# Rattus norvegicus Slc6a3, Sodium-dependent dopamine transporter

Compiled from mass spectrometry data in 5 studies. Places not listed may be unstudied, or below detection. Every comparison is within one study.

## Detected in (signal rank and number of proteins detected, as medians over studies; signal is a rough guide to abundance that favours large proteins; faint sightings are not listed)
* nucleus accumbens | no. 1900 of 5900 (2 studies, 1800 to 2000)
* brain | no. 2400 of 5500 (2 studies, 1400 to 3500)

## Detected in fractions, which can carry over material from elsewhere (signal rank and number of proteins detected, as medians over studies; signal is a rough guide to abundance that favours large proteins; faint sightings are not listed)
* striatum, membranes | no. 430 of 2400 (1 study)

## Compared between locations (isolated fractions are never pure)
* Rattus norvegicus | liver vs brain | quantified only in brain (n=8, technical repeats)